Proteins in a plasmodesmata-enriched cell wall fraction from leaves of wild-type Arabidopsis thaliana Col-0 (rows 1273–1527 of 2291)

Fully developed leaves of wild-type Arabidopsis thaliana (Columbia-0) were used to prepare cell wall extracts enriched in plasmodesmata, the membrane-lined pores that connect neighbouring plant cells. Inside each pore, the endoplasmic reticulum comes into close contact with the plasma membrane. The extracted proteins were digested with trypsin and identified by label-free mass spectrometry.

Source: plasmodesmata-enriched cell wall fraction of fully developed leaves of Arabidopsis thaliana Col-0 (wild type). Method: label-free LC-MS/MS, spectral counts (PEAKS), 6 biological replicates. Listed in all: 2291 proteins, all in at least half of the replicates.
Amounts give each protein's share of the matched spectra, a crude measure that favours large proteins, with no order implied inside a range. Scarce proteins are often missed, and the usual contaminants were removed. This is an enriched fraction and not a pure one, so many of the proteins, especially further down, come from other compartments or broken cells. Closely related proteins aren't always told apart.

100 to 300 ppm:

| symbol | accession | name | annotated in |
| --- | --- | --- | --- |
| ADK2 | Q9FK35 | Adenylate kinase 3 | cytoplasm |
| AGO2 | Q9SHF3 | Protein argonaute 2 |  |
| AHA3 | P20431 | ATPase 3, plasma membrane-type | cell membrane |
| AKR2A | Q9SAR5 | Ankyrin repeat domain-containing protein 2A | cytoplasm and nucleus |
| ALATS | P36428 | Alanine--tRNA ligase | mitochondrion and cytoplasm |
| ALDH5F1 | Q9SAK4 | Succinate-semialdehyde dehydrogenase, mitochondrial | mitochondrion |
| ANN1 | Q9SYT0 | Annexin D1 | cytoplasm and cytosol |
| ARASP | O80885 | Membrane metalloprotease ARASP, chloroplastic | plastid and chloroplast |
| At1g07360 | Q9LNV5 | Zinc finger CCCH domain-containing protein 4 |  |
| At1g08160 | Q8VZ13 | Uncharacterized protein At1g08160 | membrane |
| At1g09390 | O80522 | GDSL esterase/lipase At1g09390 | secreted |
| At1g23460 | AT1G23460 | Pectin lyase-like superfamily protein |  |
| At1g24360 | P33207 | 3-oxoacyl-[acyl-carrier-protein] reductase, chloroplastic | plastid and chloroplast |
| At1g33610 | AT1G33610 | Leucine-rich repeat (LRR) family protein |  |
| At1g33810 | AT1G33810 | unknown protein |  |
| At1g36730 | Q9C8F1 | Probable eukaryotic translation initiation factor 5-1 |  |
| At1g54610 | Q9ZVM9 | Probable serine/threonine-protein kinase At1g54610 |  |
| At1g61730 | Q9SYA9 | Probable transcription factor At1g61730 |  |
| AT1G62850 | AT1G62850 | Class I peptide chain release factor |  |
| AT1G70550 | AT1G70550 | Protein of Unknown Function (DUF239) |  |
| At1g71950 | AT1G71950 | Proteinase inhibitor, propeptide |  |
| At1g73110 | AT1G73110 | P-loop containing nucleoside triphosphate hydrolases superfamily protein |  |
| At1g79010 | Q42599 | NADH dehydrogenase [ubiquinone] iron-sulfur protein 8-A, mitochondrial | mitochondrion |
| At2g03420 | AT2G03420 | unknown protein |  |
| At2g04520 | AT2G04520 | Nucleic acid-binding, OB-fold-like protein |  |
| At2g15320 | AT2G15320 | Leucine-rich repeat (LRR) family protein |  |
| At2g19940 | Q93Z70 | Probable N-acetyl-gamma-glutamyl-phosphate reductase, chloroplastic | plastid and chloroplast |
| At2g20420 | O82662 | Succinate--CoA ligase [ADP-forming] subunit beta, mitochondrial | mitochondrion |
| At2g22230 | AT2G22230 | Thioesterase superfamily protein |  |
| AT2G23670.1 | AT2G23670.1 | homolog of Synechocystis YCF37 |  |
| At2g23930 | O82221 | Probable small nuclear ribonucleoprotein G | nucleus |
| At2g24440 | AT2G24440 | selenium binding |  |
| At2g32000 | F4ISQ7 | DNA topoisomerase 3-beta |  |
| At2g34357 | AT2G34357 | ARM repeat superfamily protein |  |
| At2g36580 | AT2G36580 | Pyruvate kinase family protein |  |
| At2g42690 | Q9SJI7 | Phospholipase A1-IIdelta | cytoplasm |
| At2g43110 | AT2G43110 | unknown protein |  |
| At2g43590 | O24658 | Endochitinase At2g43590 |  |
| At2g43630 | AT2G43630 | FUNCTIONS IN: molecular_function unknown |  |
| At2g44200 | AT2G44200 | CBF1-interacting co-repressor CIR, N-terminal |  |
| At2g47710 | AT2G47710 | Adenine nucleotide alpha hydrolases-like superfamily protein |  |
| At3g02880 | Q9M8T0 | Probable inactive receptor kinase At3g02880 | membrane |
| At3g03100 | Q9M9M9 | Probable NADH dehydrogenase [ubiquinone] 1 alpha subcomplex subunit 12 | mitochondrion |
| At3g09210 | AT3G09210 | plastid transcriptionally active 13 |  |
| At3g09850 | AT3G09850 | D111/G-patch domain-containing protein |  |
| AT3G09980.1 | AT3G09980.1 | Family of unknown function (DUF662) |  |
| At3g10530 | AT3G10530 | Transducin/WD40 repeat-like superfamily protein |  |
| At3g12800 | Q9LTV6 | Peroxisomal 2,4-dienoyl-CoA reductase [(3E)-enoyl-CoA-producing] | peroxisome |
| At3g14920 | AT3G14920 | Peptide-N4-(N-acetyl-beta-glucosaminyl)asparagine amidase A protein |  |
| At3g18790 | AT3G18790 | FUNCTIONS IN: molecular_function unknown |  |
| At3g21540 | AT3G21540 | transducin family protein / WD-40 repeat family protein |  |
| At3g25700 | AT3G25700 | Eukaryotic aspartyl protease family protein |  |
| At3g28460 | AT3G28460 | methyltransferases |  |
| AT3G44100.1 | AT3G44100.1 | MD-2-related lipid recognition domain-containing protein |  |
| At3g49470 | Q94JX9 | Nascent polypeptide-associated complex subunit alpha-like protein 2 |  |
| At3g49601 | AT3G49601 | FUNCTIONS IN: molecular_function unknown |  |
| At3g51010 | AT3G51010 | unknown protein |  |
| At3g53100 | Q0WPI9 | GDSL esterase/lipase At3g53100 | secreted |
| AT3G57000.1 | AT3G57000.1 | nucleolar essential protein-related |  |
| At3g58140 | Q94K73 | Phenylalanine--tRNA ligase, chloroplastic/mitochondrial | plastid and chloroplast |
| AT4G00860.1 | AT4G00860.1 | Protein of unknown function (DUF1138) |  |
| At4g01130 | Q9M153 | GDSL esterase/lipase At4g01130 | secreted |
| At4g23500 | AT4G23500 | Pectin lyase-like superfamily protein |  |
| At4g24430 | AT4G24430 | Rhamnogalacturonate lyase family protein |  |
| At4g25730 | AT4G25730 | FtsJ-like methyltransferase family protein |  |
| At4g29680 | AT4G29680 | Alkaline-phosphatase-like family protein |  |
| At5g02160 | AT5G02160 | unknown protein |  |
| At5g06360 | AT5G06360 | Ribosomal protein S8e family protein |  |
| At5g08420 | AT5G08420 | RNA-binding KH domain-containing protein |  |
| AT5G08570.1 | AT5G08570.1 | Pyruvate kinase family protein |  |
| At5g11600 | AT5G11600 | unknown protein |  |
| AT5G16660.1 | AT5G16660.1 | unknown protein |  |
| At5g18190 | AT5G18190 | Protein kinase family protein |  |
| AT5G20160 | AT5G20160 | Ribosomal protein L7Ae/L30e/S12e/Gadd45 family protein |  |
| At5g24690 | AT5G24690 | Protein of unknown function (DUF3411) |  |
| At5g28840 | Q93VR3 | GDP-mannose 3,5-epimerase |  |
| At5g38640 | AT5G38640 | NagB/RpiA/CoA transferase-like superfamily protein |  |
| AT5G38720.1 | AT5G38720.1 | unknown protein |  |
| At5g41770 | AT5G41770 | crooked neck protein, putative / cell cycle protein, putative |  |
| At5g47890 | Q9FIJ2 | NADH dehydrogenase [ubiquinone] 1 alpha subcomplex subunit 2 | mitochondrion |
| AT5G66860.1 | AT5G66860.1 | Ribosomal protein L25/Gln-tRNA synthetase, anti-codon-binding domain |  |
| ATS3B | Q6NPM5 | Embryo-specific protein ATS3B | secreted |
| BG2 | P33157 | Glucan endo-1,3-beta-glucosidase, acidic isoform | endoplasmic reticulum and secreted |
| BIP1 | Q9LKR3 | Heat shock 70 kDa protein BIP1 | endoplasmic reticulum and nucleus |
| BIP3 | Q8H1B3 | Heat shock 70 kDa protein BIP3 | endoplasmic reticulum and nucleus |
| BOP1 | F4IH25 | Ribosome biogenesis protein BOP1 homolog | nucleus and nucleolus |
| BXL6 | Q9LXA8 | Probable beta-D-xylosidase 6 | secreted and extracellular space |
| CAD4 | P48523 | Cinnamyl alcohol dehydrogenase 4 |  |
| CAP1 | O65902 | Cyclase-associated protein 1 |  |
| CBR1 | Q9ZNT1 | NADH--cytochrome b5 reductase 1 | mitochondrion |
| CBSX3 | Q9LEV3 | CBS domain-containing protein CBSX3, mitochondrial | mitochondrion |
| CCH | O82089 | Copper transport protein CCH |  |
| CCOAOMT1 | O49499 | Caffeoyl-CoA O-methyltransferase 1 |  |
| CEL1 | Q9CAC1 | Endoglucanase 8 | secreted |
| CHLG | Q38833 | Chlorophyll synthase, chloroplastic | plastid and chloroplast |
| CIB22 | Q945M1 | NADH dehydrogenase [ubiquinone] 1 beta subcomplex subunit 9 | mitochondrion |
| CKA4 | O64816 | Casein kinase II subunit alpha-4, chloroplastic | plastid and chloroplast |
| CKX4 | Q9FUJ2 | Cytokinin dehydrogenase 4 | secreted and extracellular space |
| CLPB3 | Q9LF37 | Chaperone protein ClpB3, chloroplastic | plastid and chloroplast |
| CML50 | Q9FYE4 | Probable calcium-binding protein CML50 |  |
| COIL | Q8RWK8 | Coilin | nucleus and cajal body |
| COR47 | P31168 | Dehydrin COR47 |  |
| COX5B-1 | Q9LW15 | Cytochrome c oxidase subunit 5b-1, mitochondrial | mitochondrion |
| COX5B-2 | Q9SSB8 | Cytochrome c oxidase subunit 5b-2, mitochondrial | mitochondrion |
| CPA | Q8VYF5 | N-carbamoylputrescine amidase |  |
| CPN60B2 | Q9LJE4 | Chaperonin 60 subunit beta 2, chloroplastic | plastid and chloroplast |
| CSY3 | Q9SJH7 | Citrate synthase 3, peroxisomal | peroxisome |
| CYC1-2 | Q9FKS5 | Cytochrome c1 2, heme protein, mitochondrial | mitochondrion |
| CYN | O22683 | Cyanate hydratase |  |
| CYTB5-E | Q42342 | Cytochrome b5 isoform E | cell membrane and endoplasmic reticulum |
| DHAD | Q9LIR4 | Dihydroxy-acid dehydratase, chloroplastic | plastid and chloroplast |
| DHS2 | Q00218 | Phospho-2-dehydro-3-deoxyheptonate aldolase 2, chloroplastic | plastid and chloroplast |
| DIT2-1 | Q9FMF7 | Dicarboxylate transporter 2.1, chloroplastic | plastid and chloroplast |
| DJA6 | Q9SJZ7 | Chaperone protein dnaJ A6, chloroplastic | plastid and chloroplast |
| EBP2 | Q9LUJ5 | Probable rRNA-processing protein EBP2 homolog | nucleus and nucleolus |
| EIF(ISO)4E | O04663 | Eukaryotic translation initiation factor isoform 4E |  |
| ENODL9 | Q9LJU1 | Early nodulin-like protein 9 | cell membrane |
| EXL1 | Q9C6E4 | Protein EXORDIUM-like 1 | secreted and extracellular space |
| EXL4 | Q9FY71 | Protein EXORDIUM-like 4 | secreted and extracellular space |
| FDH1 | Q9S7E4 | Formate dehydrogenase, chloroplastic/mitochondrial | mitochondrion and plastid |
| FLA9 | Q9ZWA8 | Fasciclin-like arabinogalactan protein 9 | cell membrane |
| FOLD2 | Q9LHH7 | Bifunctional protein FolD 2 |  |
| FQR1 | Q9LSQ5 | NAD(P)H dehydrogenase (quinone) FQR1 | cell membrane |
| FSD1 | P21276 | Superoxide dismutase [Fe] 1, chloroplastic | cell membrane and plastid |
| FTSZ1 | Q42545 | Cell division protein FtsZ homolog 1, chloroplastic | plastid and chloroplast |
| FTSZ2-2 | Q9LXJ0 | Cell division protein FtsZ homolog 2-2, chloroplastic | plastid and chloroplast |
| GASA1 | P46689 | Gibberellin-regulated protein 1 | secreted |
| GDH2 | Q38946 | Glutamate dehydrogenase 2 | mitochondrion |
| GDPD5 | Q9C907 | Glycerophosphodiester phosphodiesterase GDPD5 | secreted and cell wall |
| GEP | Q8VZF3 | Probable glutamyl endopeptidase, chloroplastic | plastid and chloroplast |
| GLDP2 | O80988 | Glycine dehydrogenase (decarboxylating) 2, mitochondrial | mitochondrion |
| GLYK | Q944I4 | D-glycerate 3-kinase, chloroplastic | plastid and chloroplast |
| GRF2 | Q01525 | 14-3-3-like protein GF14 omega | nucleus and cytoplasm |
| GRF7 | Q96300 | 14-3-3-like protein GF14 nu | nucleus and cytoplasm |
| GRP23 | O48848 | Glycine-rich protein 23 |  |
| GSTU20 | Q8L7C9 | Glutathione S-transferase U20 | nucleus and cytoplasm |
| GYRA | Q9CAF6 | DNA gyrase subunit A, chloroplastic/mitochondrial | plastid and chloroplast |
| HDT1 | Q9FVE6 | Histone deacetylase HDT1 | nucleus and nucleolus |
| HISN1B | Q8GSJ1 | ATP phosphoribosyltransferase 2, chloroplastic | plastid and chloroplast |
| HMGB1 | O49595 | High mobility group B protein 1 | nucleus |
| HP30-1 | Q9SCK3 | Chloroplastic import inner membrane translocase subunit HP30-1 | plastid and chloroplast |
| HTH | Q9S746 | Protein HOTHEAD |  |
| IBI1 | Q9M084 | Aspartate--tRNA ligase 2, cytoplasmic | cytoplasm and cytosol |
| JAL5 | Q9ZU23 | Jacalin-related lectin 5 |  |
| JJJ1 | Q9C911 | DNAJ protein JJJ1 homolog | nucleus |
| KTI5 | Q9LMU2 | Kunitz trypsin inhibitor 5 | endoplasmic reticulum |
| LACS4 | Q9T0A0 | Long chain acyl-CoA synthetase 4 |  |
| LAP3 | Q8RX72 | Leucine aminopeptidase 3, chloroplastic | plastid and chloroplast |
| LARP1A | Q940X9 | La-related protein 1A | cytoplasm and p-body |
| LEA14 | O03983 | Probable desiccation-related protein LEA14 |  |
| LHCA5 | Q9C639 | Photosystem I chlorophyll a/b-binding protein 5, chloroplastic | plastid and chloroplast |
| LSF2 | Q9SRK5 | Phosphoglucan phosphatase LSF2, chloroplastic | plastid and chloroplast |
| LURP1 | Q9ZQR8 | Protein LURP1 |  |
| MBD10 | Q9XI36 | Methyl-CpG-binding domain-containing protein 10 | nucleus |
| MBS2 | Q9FFD8 | Protein METHYLENE BLUE SENSITIVITY 2 | nucleus and cytoplasm |
| MFP1 | Q9LW85 | MAR-binding filament-like protein 1 | plastid and chloroplast |
| MORF8 | Q9LKA5 | Multiple organellar RNA editing factor 8, chloroplastic/mitochondrial | mitochondrion and plastid |
| MPC4 | O49636 | Mitochondrial pyruvate carrier 4 | mitochondrion |
| MSD1 | O81235 | Superoxide dismutase [Mn] 1, mitochondrial | mitochondrion |
| NAA10 | Q9FKI4 | N-terminal acetyltransferase A complex catalytic subunit NAA10 |  |
| NAGK | Q9SCL7 | Acetylglutamate kinase, chloroplastic | plastid and chloroplast |
| NAP1;1 | Q9SZI2 | Nucleosome assembly protein 1;1 | nucleus and cytoplasm |
| ndhK | P56756 | NAD(P)H-quinone oxidoreductase subunit K, chloroplastic | plastid and chloroplast |
| NQR | Q9LK88 | NADPH:quinone oxidoreductase | cell membrane |
| OST1B | Q9ZUA0 | Dolichyl-diphosphooligosaccharide--protein glycosyltransferase subunit 1B | endoplasmic reticulum |
| OST3B | Q9SYB5 | Probable dolichyl-diphosphooligosaccharide--protein glycosyltransferase subunit 3B | endoplasmic reticulum |
| PBD1 | O23714 | Proteasome subunit beta type-2-A | cytoplasm and nucleus |
| PCR1 | Q9LQU2 | Protein PLANT CADMIUM RESISTANCE 1 | cell membrane |
| PCS1 | Q9S7Z3 | Glutathione gamma-glutamylcysteinyltransferase 1 |  |
| PDIL2-2 | Q9MAU6 | Protein disulfide-isomerase like 2-2 | endoplasmic reticulum |
| PDLP6 | Q9ZU94 | Plasmodesmata-located protein 6 | cell membrane and cell junction |
| PED1 | Q56WD9 | 3-ketoacyl-CoA thiolase 2, peroxisomal | peroxisome and glyoxysome |
| PER66 | Q9LT91 | Peroxidase 66 | secreted |
| PEX11D | O80845 | Peroxisomal membrane protein 11D | peroxisome |
| PHOT2 | P93025 | Phototropin-2 | cell membrane |
| PIP2-6 | Q9ZV07 | Probable aquaporin PIP2-6 | cell membrane |
| PIP2-8 | Q9ZVX8 | Probable aquaporin PIP2-8 | cell membrane |
| PLC2 | Q39033 | Phosphoinositide phospholipase C 2 | cell membrane |
| PLSP1 | Q8H0W1 | Chloroplast processing peptidase | plastid and chloroplast |
| PME61 | Q9FK05 | Probable pectinesterase/pectinesterase inhibitor 61 | membrane |
| PNSL3 | Q9SGH4 | Photosynthetic NDH subunit of lumenal location 3, chloroplastic | plastid and chloroplast |
| POP2 | Q94CE5 | Gamma-aminobutyrate transaminase POP2, mitochondrial | mitochondrion |
| PP2A1 | O81865 | Protein PHLOEM PROTEIN 2-LIKE A1 |  |
| PPA6 | Q9LXC9 | Soluble inorganic pyrophosphatase 6, chloroplastic | plastid and chloroplast |
| PPT1 | Q8RXN3 | Phosphoenolpyruvate/phosphate translocator 1, chloroplastic | plastid and chloroplast |
| PRXIIE | Q949U7 | Peroxiredoxin-2E, chloroplastic | plastid and chloroplast |
| PSAG | Q9S7N7 | Photosystem I reaction center subunit V, chloroplastic | plastid and chloroplast |
| psbE | P56779 | Cytochrome b559 subunit alpha | plastid and chloroplast |
| RABA1B | Q39222 | Ras-related protein RABA1b | cell membrane |
| RABA2C | Q96283 | Ras-related protein RABA2c | endosome membrane and Golgi |
| RABE1C | P28186 | Ras-related protein RABE1c | Golgi and cell membrane |
| RABG3F | Q9LS94 | Ras-related protein RABG3f | endosome membrane and vacuole |
| RBG2 | Q9SVM8 | Glycine-rich RNA-binding protein 2, mitochondrial | mitochondrion and secreted |
| REM19 | Q9XIB5 | B3 domain-containing protein REM19 | nucleus |
| REM4.2 | P93758 | Remorin 4.2 | cell membrane |
| RER3 | Q9C9Z2 | Protein RETICULATA-RELATED 3, chloroplastic | plastid and chloroplast |
| RH38 | Q93ZG7 | DEAD-box ATP-dependent RNA helicase 38 | cytoplasm and nucleus |
| RIN1 | Q9FMR9 | RuvB-like protein 1 | nucleus |
| RNC1 | Q9SZV0 | Ribonuclease III domain-containing protein RNC1, chloroplastic | plastid and chloroplast |
| RNJ | Q84W56 | Ribonuclease J | plastid and chloroplast |
| RPL10A | Q93VT9 | Large ribosomal subunit protein uL16z | cytoplasm and nucleus |
| RPL22C | Q9FE58 | Large ribosomal subunit protein eL22y |  |
| RPL34A | Q42351 | Large ribosomal subunit protein eL34z |  |
| RPL35AC | Q9C912 | Large ribosomal subunit protein eL33y |  |
| RPL35D | Q9LZ41 | Large ribosomal subunit protein uL29w |  |
| RPL38A | O22860 | Large ribosomal subunit protein eL38z/eL38y |  |
| RPL9D | Q9SZX9 | Large ribosomal subunit protein uL6x |  |
| RPN10 | P55034 | 26S proteasome non-ATPase regulatory subunit 4 homolog |  |
| RPN11 | Q9LT08 | 26S proteasome non-ATPase regulatory subunit 14 homolog |  |
| RPN6 | Q9LP45 | 26S proteasome non-ATPase regulatory subunit 11 homolog |  |
| RPS11C | P42733 | Small ribosomal subunit protein uS17x | cytoplasm |
| RPS3B | Q9M339 | Small ribosomal subunit protein uS3y |  |
| RPS6 | Q8VY91 | Small ribosomal subunit protein bS6c | plastid and chloroplast |
| RPS9C | Q9FLF0 | Small ribosomal subunit protein uS4y |  |
| RPT2B/RPT2A | Q9SL67 | 26S proteasome regulatory subunit 4 homolog B | cytoplasm and nucleus |
| SAMC1 | Q94AG6 | S-adenosylmethionine carrier 1, chloroplastic/mitochondrial | mitochondrion and plastid |
| SBT2.1 | Q9SA75 | Subtilisin-like protease SBT2.1 | secreted |
| SBT3.5 | Q9MAP7 | Subtilisin-like protease SBT3.5 | secreted and cell wall |
| SCPL29 | Q949Q7 | Serine carboxypeptidase-like 29 | secreted |
| SDF2 | Q93ZE8 | Stromal cell-derived factor 2-like protein | endoplasmic reticulum |
| SDH | Q9FJ95 | Sorbitol dehydrogenase | mitochondrion and cell membrane |
| SECE1 | O23342 | Preprotein translocase subunit SECE1 | plastid and chloroplast |
| SHL | Q9FEN9 | Chromatin remodeling protein SHL | nucleus |
| SHM3 | Q94JQ3 | Serine hydroxymethyltransferase 3, chloroplastic | plastid and chloroplast |
| SKD1 | Q9ZNT0 | Protein SUPPRESSOR OF K(+) TRANSPORT GROWTH DEFECT 1 | cytoplasm and nucleus |
| SPDSYN1 | Q9ZUB3 | Spermidine synthase 1 |  |
| SPT6 | A8MS85 | Transcription elongation factor SPT6 homolog | nucleus |
| SRFR1 | F4JS25 | Suppressor of RPS4-RLD 1 | nucleus and cytoplasm |
| SRP14 | O04421 | Signal recognition particle 14 kDa protein | cytoplasm |
| STR11 | Q0WWT7 | Rhodanese-like domain-containing protein 11, chloroplastic | plastid and chloroplast |
| STT3A | Q93ZY3 | Dolichyl-diphosphooligosaccharide--protein glycosyltransferase subunit STT3A | endoplasmic reticulum |
| SWA1 | O82266 | Protein SLOW WALKER 1 | nucleus and nucleolus |
| SYP71 | Q9SF29 | Syntaxin-71 | membrane |
| TAF1 | Q8LRK9 | Transcription initiation factor TFIID subunit 1 | nucleus |
| TAF15B | Q94KD0 | Transcription initiation factor TFIID subunit 15b | nucleus |
| TAF2 | Q8LPF0 | Transcription initiation factor TFIID subunit 2 | nucleus |
| TATB | Q9XH75 | Sec-independent protein translocase protein TATB, chloroplastic | plastid and chloroplast |
| TED7 | Q9FI79 | Protein TRACHEARY ELEMENT DIFFERENTIATION-RELATED 7 | cell membrane and secreted |
| TIC21 | Q9SHU7 | Protein TIC 21, chloroplastic | plastid and chloroplast |
| TIC55 | Q9SK50 | Protein TIC 55, chloroplastic | plastid and chloroplast |
| TIF3H1 | Q9C5Z2 | Eukaryotic translation initiation factor 3 subunit H | cytoplasm |
| TIL | Q9FGT8 | Temperature-induced lipocalin-1 | cell membrane and cytoplasm |
| TIR | Q9SSN3 | Toll/interleukin-1 receptor-like protein | cytoplasm |
| TL29 | P82281 | Thylakoid lumenal 29 kDa protein, chloroplastic | plastid and chloroplast |
| TOM40-1 | Q9LHE5 | Mitochondrial import receptor subunit TOM40-1 | mitochondrion |
| TUBB9 | P29517 | Tubulin beta-9 chain | cytoplasm and cytoskeleton |
| TWN2 | P93736 | Valine--tRNA ligase, mitochondrial 1 | mitochondrion and cytoplasm |
| UPP | Q9M336 | Uracil phosphoribosyltransferase, chloroplastic | plastid and chloroplast |
| VCS | Q9LTT8 | Enhancer of mRNA-decapping protein 4 | cytoplasm and p-body |
| VHA-F | Q9ZQX4 | V-type proton ATPase subunit F | vacuole |
| WHY3 | Q66GR6 | Single-stranded DNA-binding protein WHY3, chloroplastic | plastid and chloroplast |
| XCP1 | O65493 | Cysteine protease XCP1 | vacuole and cell membrane |
| XRN3 | Q9FQ03 | 5'-3' exoribonuclease 3 | nucleus |
| XTH31 | P93046 | Xyloglucan endotransglucosylase/hydrolase protein 31 | secreted and cell wall |
| ZEP | Q9FGC7 | Zeaxanthin epoxidase, chloroplastic | plastid and chloroplast |